== DNA-directed RNA polymerases I and III subunit RPAC1 (polr1c), Danio rerio [Q6PHE7] ==

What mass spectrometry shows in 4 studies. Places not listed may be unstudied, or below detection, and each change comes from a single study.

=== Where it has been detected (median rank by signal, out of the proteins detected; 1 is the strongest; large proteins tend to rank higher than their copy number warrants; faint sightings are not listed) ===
PAC2 cells	rank 1600 of 6400 (1 study)
liver	rank 1800 of 5200 (1 study)
larval trunk	rank 3100 of 6800 (1 study)
larva	rank 3000 of 6000 (1 study)